## SQSTM1 (Uncharacterized protein) in Gallus gallus

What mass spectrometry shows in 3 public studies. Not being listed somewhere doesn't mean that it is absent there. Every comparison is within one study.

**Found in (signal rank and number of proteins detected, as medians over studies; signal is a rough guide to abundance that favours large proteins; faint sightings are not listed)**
- liver — #2800 of 5300 (1 study)

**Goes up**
- chondrogenic micromass cultures from chicken embryonic limb bud chondroprogenitor cells | day 15 vs day 1 of chondrogenic culture | 20-fold (n=3)

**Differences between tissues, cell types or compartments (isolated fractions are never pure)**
- Gallus gallus embryo cells | migrasomes (collagen) vs cell body | 2.6-fold lower (n=3)
- Gallus gallus embryo cells | migrasomes (trypsin) vs cell body | 2.8-fold lower (n=2)